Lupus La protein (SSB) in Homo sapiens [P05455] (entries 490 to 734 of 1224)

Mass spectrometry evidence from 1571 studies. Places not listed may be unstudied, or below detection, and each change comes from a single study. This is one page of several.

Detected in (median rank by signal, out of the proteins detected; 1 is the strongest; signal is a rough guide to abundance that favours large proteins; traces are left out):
• patient-derived tumoroids [no. 590 of 6600 (1 study)]
• skin tumor [no. 430 of 3500 (2 studies, 270 to 590)]
• lung adenocarcinoma cells [no. 620 of 7100 (2 studies, 330 to 900)]
• CD4+ CAR-T cells [no. 520 of 5100 (1 study)]
• T cells [no. 450 of 3700 (7 studies, 310 to 660)]
• LP-1 cells [no. 660 of 8100 (1 study)]
• C-33 A cells [no. 270 of 1400 (1 study)]
• olfactory mucosa [no. 420 of 3300 (1 study)]
• bone marrow stromal stem cells [no. 450 of 3700 (1 study)]
• A375 cells [no. 560 of 5800 (15 studies, middle half 430 to 660)]
• SK-BR-3 cells [no. 550 of 5600 (3 studies, 530 to 700)]
• retina [no. 470 of 4100 (2 studies, 250 to 700)]
• iPSC-derived midbrain dopaminergic neurons [no. 610 of 6800 (2 studies, 360 to 860)]
• MOLT-16 cells [no. 430 of 3400 (1 study)]
• bone marrow mesenchymal stem cells [no. 470 of 4000 (3 studies, 290 to 710)]
• HEK293T cells (Homo sapiens with Severe acute respiratory syndrome coronavirus 2) [no. 540 of 5200 (1 study)]
• colorectal tumor [no. 470 of 4000 (5 studies, 410 to 790)]
• OMM2.3 cells [no. 430 of 3300 (1 study)]
• SQ20B cells [no. 420 of 3200 (1 study)]
• differentiated SH-SY5Y cells [no. 270 of 1300 (1 study)]
• BPH1 cells [no. 300 of 1600 (1 study)]
• hepatic progenitor cells [no. 440 of 3400 (1 study)]
• A549 cells (Homo sapiens with Severe acute respiratory syndrome coronavirus 2) [no. 480 of 4100 (4 studies, 140 to 730)]
• HFF-1 cells (Homo sapiens with Human betaherpesvirus 5) [no. 540 of 5100 (1 study)]
• MelJuSo cells [no. 540 of 5000 (2 studies, 350 to 720)]
• lymph node [no. 340 of 2000 (1 study)]
• MDA-MB-231-LM2 cells [no. 570 of 5600 (1 study)]
• hepatocyte-like cells [no. 430 of 3300 (1 study)]
• cardiac endothelial cells [no. 700 of 8400 (1 study)]
• iPSC-derived astrocytes [no. 630 of 6800 (4 studies, 450 to 1000)]
• SK-MEL-2 cells [no. 620 of 6600 (1 study)]
• OMM2.5 cells [no. 440 of 3400 (1 study)]
• fibroblastic foci [no. 400 of 2700 (1 study)]
• lung tumor [no. 520 of 4700 (5 studies, 140 to 790)]
• C1R cells [no. 360 of 2200 (1 study)]
• HPDE cells [no. 380 of 2500 (1 study)]
• BJ-5ta cells [no. 620 of 6400 (1 study)]
• SUIT-2 cells [no. 370 of 2300 (2 studies)]
• HFF-1 cells (Homo sapiens with Monkeypox virus) [no. 430 of 3000 (1 study)]
• prostate cancer organoids [no. 660 of 7100 (1 study)]
• Tig120 fibroblasts [no. 460 of 3500 (1 study)]
• keratinocytes [no. 500 of 4100 (6 studies, 350 to 950)]
• CD8+ T cells [no. 380 of 2400 (4 studies, 220 to 1000)]
• P12-ICHIKAWA cells [no. 450 of 3300 (1 study)]
• blood outgrowth endothelial cells [no. 710 of 8300 (1 study)]
• intestinal epithelial cell monolayers [no. 580 of 5500 (1 study)]
• granulosa cells [no. 500 of 4000 (4 studies, 340 to 720)]
• myotubes [no. 400 of 2500 (3 studies, 180 to 620)]
• breast tumor [no. 480 of 3700 (8 studies, middle half 450 to 680)]
• HaCaT cells [no. 380 of 2300 (10 studies, middle half 330 to 440)]
• NCI-H23 cells [no. 580 of 5400 (2 studies, 430 to 730)]
• ARPE-19 cells [no. 640 of 6600 (2 studies, 180 to 1100)]
• A375R cells [no. 600 of 5600 (1 study)]
• skin organoid epidermis [no. 670 of 7100 (1 study)]
• OE19 cells [no. 460 of 3200 (1 study)]
• EGI-1 cells [no. 610 of 5800 (1 study)]
• PC-3 and PC-3M cells [no. 410 of 2600 (1 study)]
• microglia [no. 690 of 7200 (1 study)]
• BE(2)-C cells [no. 600 of 5400 (2 studies, 490 to 710)]
• liver metastasis [no. 680 of 7000 (1 study)]
• hepatic stellate cells [no. 650 of 6400 (1 study)]
• induced regulatory T cells [no. 480 of 3500 (1 study)]
• ReN-derived astrocytes [no. 400 of 2300 (1 study)]
• CD8+ CAR-T cells [no. 660 of 6400 (1 study)]
• H292 cells [no. 340 of 1700 (1 study)]
• epithelial cells [no. 450 of 2900 (1 study)]
• CFPAC-1 cells [no. 390 of 2200 (2 studies)]
• HCC38 cells [no. 260 of 960 (1 study)]
• KGN cells [no. 540 of 4100 (3 studies, 400 to 540)]
• endothelial colony forming cells [no. 770 of 8300 (1 study)]
• limbal epithelial stem cells [no. 540 of 4100 (1 study)]
• CCRF-CEM cells [no. 510 of 3600 (1 study)]
• dentate gyrus [no. 590 of 4900 (1 study)]
• brown adipocytes [no. 470 of 3100 (1 study)]
• bronchial epithelial cells [no. 510 of 3700 (3 studies, 390 to 1100)]
• OV231 cells [no. 720 of 7200 (1 study)]
• neuroepithelial stem cells [no. 480 of 3200 (1 study)]
• spleen [no. 480 of 3200 (1 study)]
• epidermis of skin equivalent [no. 520 of 3700 (1 study)]
• astrocytes [no. 540 of 4000 (3 studies, 160 to 800)]
• LN-229 cells [no. 380 of 2000 (2 studies, 280 to 480)]
• melanoma [no. 740 of 7300 (3 studies, 200 to 970)]
• UMRC-2 cells [no. 420 of 2400 (1 study)]
• jejunal enteroids [no. 710 of 6700 (1 study)]
• CD8+ T cell clones [no. 460 of 2800 (1 study)]
• dermal fibroblasts [no. 640 of 5300 (10 studies, middle half 590 to 950)]
• ALL-SIL cells [no. 500 of 3300 (1 study)]
• vertebra [no. 660 of 5700 (1 study)]
• HGEK-16 gingival keratinocytes (Homo sapiens with Aggregatibacter aphrophilus with Aggregatibacter actinomycetemcomitans) [no. 500 of 3300 (1 study)]
• blastocyst [no. 670 of 5800 (1 study)]
• glioblastoma [no. 520 of 3400 (8 studies, middle half 330 to 660)]
• paraganglioma [no. 520 of 3500 (1 study)]
• pancreatic ductal adenocarcinoma xenograft (Homo sapiens with Mus musculus) [no. 470 of 2800 (1 study)]
• breast cell lines [no. 430 of 2300 (1 study)]
• myoblasts [no. 460 of 2700 (2 studies, 200 to 730)]
• mature monocyte-derived dendritic cells (Homo sapiens with human herpesvirus 2) [no. 560 of 3800 (1 study)]
• coronary artery smooth muscle cells [no. 540 of 3600 (2 studies, 480 to 610)]
• prostate cancer cells [no. 610 of 4500 (4 studies, 560 to 780)]
• CaOV3 cells [no. 640 of 5000 (1 study)]
• SUP-T1 cells [no. 470 of 2700 (2 studies, 430 to 520)]
• meningioma [no. 420 of 2100 (1 study)]
• Hs 766T cells [no. 450 of 2400 (2 studies, 390 to 500)]
• cultured breast cell line [no. 770 of 6900 (1 study)]
• monocytes [no. 500 of 2900 (4 studies, 320 to 730)]
• HSC-6 cells [no. 530 of 3200 (1 study)]
• Caki-2 cells [no. 420 of 2100 (2 studies, 420 to 430)]
• articular chondrocytes [no. 580 of 4000 (2 studies, 470 to 700)]
• bone marrow mesenchymal progenitor cells [no. 550 of 3500 (1 study)]
• VM-Cub-1 cells [no. 460 of 2400 (1 study)]
• MKN cells [no. 440 of 2200 (1 study)]
• bone marrow mesenchymal stromal cells [no. 650 of 4800 (2 studies, 630 to 670)]
• monocyte-derived mature dendritic cells (Homo sapiens with Human alphaherpesvirus 2) [no. 590 of 3900 (1 study)]
• HGEK-16 gingival keratinocytes (Homo sapiens with Aggregatibacter actinomycetemcomitans) [no. 540 of 3300 (1 study)]
• H4 cells [no. 680 of 5100 (1 study)]
• kidney tubulointerstitium [no. 780 of 6800 (1 study)]
• nasal mucosa [no. 460 of 2400 (2 studies, 330 to 600)]
• LPS141 cells [no. 780 of 6600 (1 study)]
• mature monocyte-derived dendritic cells (Homo sapiens with human herpesvirus 1) [no. 590 of 3800 (1 study)]
• cultured adipocytes [no. 740 of 6000 (1 study)]
• Caki-1 cells [no. 450 of 2200 (3 studies, 320 to 750)]
• iPSC-derived neural stem cells (Homo sapiens with Dengue virus) [no. 370 of 1500 (1 study)]
• cytotrophoblast progenitor cells [no. 520 of 2900 (1 study)]
• proximal tubular epithelial cells [no. 770 of 6400 (1 study)]
• iPSC-derived macrophages [no. 650 of 4500 (4 studies, 390 to 2000)]
• hippocampal graft (Homo sapiens with Mus musculus) [no. 850 of 7600 (1 study)]
• U251 cells [no. 720 of 5400 (3 studies, 400 to 1800)]
• MSTO-211H spheroids [no. 190 of 360 (1 study)]
• HBEC3-KT cells [no. 660 of 4600 (1 study)]
• H226 cells [no. 550 of 3100 (1 study)]
• HGEK-16 gingival keratinocytes (Homo sapiens with Aggregatibacter aphrophilus) [no. 570 of 3300 (1 study)]
• glioblastoma tumor [no. 550 of 3100 (1 study)]
• colon organoids [no. 570 of 3300 (3 studies, 170 to 590)]
• monocyte-derived mature dendritic cells (Homo sapiens with Human alphaherpesvirus 1) [no. 620 of 3900 (1 study)]
• HGEK-16 gingival keratinocytes [no. 550 of 3100 (1 study)]
• lung [no. 580 of 3400 (9 studies, middle half 430 to 640)]
• neural retina [no. 280 of 810 (1 study)]
• bone marrow [no. 620 of 3800 (2 studies, 500 to 750)]
• infrarenal aorta [no. 490 of 2300 (1 study)]
• foreskin fibroblasts [no. 560 of 3000 (3 studies, 340 to 700)]
• BEAS-2B cells [no. 510 of 2500 (3 studies, 260 to 540)]
• gingival epithelial cells [no. 350 of 1100 (1 study)]
• activated CD4+ T cells [no. 610 of 3400 (1 study)]
• uterine fluid [no. 510 of 2400 (1 study)]
• colon mucosa [no. 640 of 3700 (4 studies, 540 to 670)]
• RPTEC/TERT1 cells [no. 610 of 3300 (2 studies, 600 to 620)]
• ovary [no. 630 of 3600 (2 studies, 590 to 670)]
• placenta [no. 420 of 1600 (3 studies, 300 to 610)]
• HCC1937 cells [no. 680 of 4100 (1 study)]
• MDA-MB-415 cells [no. 680 of 4000 (1 study)]
• medulla-derived Silk-Ovarioids [no. 260 of 580 (1 study)]
• monocyte-derived mature dendritic cells [no. 670 of 3900 (1 study)]
• neutrophils [no. 580 of 2900 (5 studies, 93 to 860)]
• CuFi-5 cells [no. 650 of 3700 (1 study)]
• iPSC-derived neural stem cells [no. 420 of 1500 (1 study)]
• colon [no. 710 of 4300 (9 studies, middle half 650 to 800)]
• organotypic epidermis [no. 890 of 6700 (1 study)]
• mesenchymal stem cells [no. 760 of 4800 (4 studies, 300 to 1500)]
• LX-2 cells [no. 930 of 7300 (2 studies, 700 to 1200)]
• myospheres [no. 540 of 2500 (1 study)]
• pelvis [no. 810 of 5400 (1 study)]
• SiHa cells [no. 420 of 1400 (1 study)]
• skin fibroblasts [no. 690 of 3900 (10 studies, middle half 590 to 830)]
• SW1710 cells [no. 560 of 2500 (1 study)]
• carotid atherosclerotic plaque [no. 610 of 3000 (2 studies, 310 to 910)]
• iPSC-derived neural stem cells (Homo sapiens with Zika virus) [no. 430 of 1500 (1 study)]
• N/TERT-1 keratinocytes [no. 930 of 6900 (1 study)]
• ABC-1 cells [no. 650 of 3300 (1 study)]
• bone marrow stromal cells [no. 600 of 2800 (2 studies, 540 to 650)]
• pheochromocytoma cells [no. 680 of 3600 (1 study)]
• HEK293T cells (Homo sapiens with Human immunodeficiency virus 2) [no. 320 of 820 (1 study)]
• pancreatic tumor [no. 810 of 5100 (4 studies, 320 to 980)]
• NUGC cells [no. 540 of 2200 (1 study)]
• diffuse intrinsic pontine glioma cells [no. 580 of 2600 (1 study)]
• cardiac microtissue [no. 660 of 3300 (1 study)]
• NCI-H1650 cells [no. 660 of 3300 (1 study)]
• cardiac fibroblasts [no. 660 of 3200 (2 studies, 650 to 670)]
• medulloblastoma tumor [no. 1100 of 8300 (1 study)]
• HCT-15 cells [no. 910 of 5900 (2 studies, 170 to 1600)]
• RCC4 cells [no. 940 of 6300 (1 study)]
• pancreatic tumor epithelium [no. 670 of 3200 (1 study)]
• myoblasts (Homo sapiens with Zika virus) [no. 680 of 3300 (1 study)]
• embryo [no. 410 of 1200 (1 study)]
• HEK293T cells (Homo sapiens with Human immunodeficiency virus 1) [no. 340 of 800 (1 study)]
• VL-17A cells [no. 930 of 6100 (1 study)]
• amnion [no. 550 of 2100 (1 study)]
• ileum [no. 710 of 3500 (1 study)]
• prefrontal cortex [no. 850 of 5100 (2 studies, 580 to 1100)]
• epidermal keratinocytes [no. 650 of 2900 (3 studies, 400 to 1600)]
• skeletal muscle myotubes [no. 700 of 3400 (2 studies, 450 to 960)]
• liver spheroids [no. 930 of 5900 (1 study)]
• placental villi (Homo sapiens with Zika virus) [no. 680 of 3200 (1 study)]
• podocytes [no. 620 of 2700 (2 studies, 390 to 860)]
• glomerulus [no. 520 of 1800 (5 studies, 460 to 870)]
• monocytes (Homo sapiens with Zika virus) [no. 650 of 2800 (1 study)]
• olfactory neuroepithelial cells [no. 670 of 2900 (1 study)]
• iPSC-derived microglia [no. 850 of 4800 (4 studies, 570 to 1100)]
• exocrine pancreas [no. 950 of 5800 (2 studies, 600 to 1300)]
• adipose-derived stem cells [no. 690 of 3100 (1 study)]
• transplanted colon organoids [no. 860 of 4700 (1 study)]
• mature monocyte-derived dendritic cells [no. 780 of 3800 (1 study)]
• HFE cells [no. 520 of 1700 (1 study)]
• dermal interstitial fluid [no. 450 of 1300 (1 study)]
• skeletal muscle organoids [no. 380 of 920 (1 study)]
• thyroid gland [no. 800 of 4000 (3 studies, 430 to 980)]
• HBLAK cells [no. 630 of 2400 (1 study)]
• monocyte-derived macrophages [no. 800 of 3900 (10 studies, middle half 630 to 1100)]
• 3D intestinal model (Homo sapiens with Entamoeba histolytica) [no. 450 of 1200 (1 study)]
• low-grade serous ovarian cancer cells [no. 750 of 3400 (1 study)]
• RMG-1 cells [no. 650 of 2500 (1 study)]
• placental villi [no. 730 of 3200 (1 study)]
• Huh7 cells (Homo sapiens with Zika virus) [no. 550 of 1800 (1 study)]
• iPSC-derived skeletal muscle cells [no. 440 of 1200 (1 study)]
• prostate [no. 650 of 2500 (4 studies, 300 to 930)]
• maternal-fetal contact region [no. 450 of 1200 (1 study)]
• right atrium [no. 940 of 5200 (2 studies, 810 to 1100)]
• thyroid [no. 570 of 1900 (3 studies, 510 to 900)]
• head and neck squamous cell carcinoma tumor [no. 1200 of 9200 (1 study)]
• 1411H cells [no. 600 of 2100 (1 study)]
• vertebral bone [no. 250 of 360 (1 study)]
• SK-N-BE(2)-C cells [no. 900 of 4700 (1 study)]
• breast [no. 670 of 2600 (5 studies, 210 to 720)]
• cortex-derived Silk-Ovarioids [no. 320 of 580 (1 study)]
• pancreatic ductal adenocarcinoma cells [no. 500 of 1400 (1 study)]
• esophagus [no. 770 of 3400 (5 studies, 700 to 980)]
• 3D intestinal model [no. 440 of 1100 (1 study)]
• NCM460 cells [no. 490 of 1300 (1 study)]
• D283 Med cells [no. 1300 of 9600 (1 study)]
• DU145 cells [no. 1100 of 6200 (2 studies, 970 to 1100)]
• skin [no. 790 of 3400 (11 studies, middle half 660 to 890)]
• QH cells [no. 810 of 3500 (1 study)]
• oral squamous cell carcinoma [no. 920 of 4600 (1 study)]
• blood serum [no. 500 of 1300 (1 study)]
• exocrine pancreas parenchyma [no. 680 of 2500 (1 study)]
• adrenal medulla [no. 680 of 2400 (1 study)]
• dorsolateral prefrontal cortex [no. 730 of 2800 (1 study)]
• kidney [no. 780 of 3100 (8 studies, middle half 700 to 860)]
• RT-112 cells [no. 710 of 2600 (2 studies, 200 to 1200)]
• HepaRG cells [no. 660 of 2200 (3 studies, 580 to 720)]
• Huh7 cells (Homo sapiens with Poliovirus) [no. 600 of 1800 (1 study)]
• glomeruli [no. 880 of 3800 (2 studies, 430 to 1300)]
• bronchial epithelial cells (Homo sapiens with Severe acute respiratory syndrome-related coronavirus) [no. 1000 of 5400 (1 study)]
• IMR-90 cells [no. 1200 of 7500 (1 study)]
• MCF7-TR cells [no. 510 of 1300 (1 study)]
• jejunal mucosa [no. 1200 of 6400 (1 study)]
• kidney cortex [no. 980 of 4600 (2 studies, 920 to 1100)]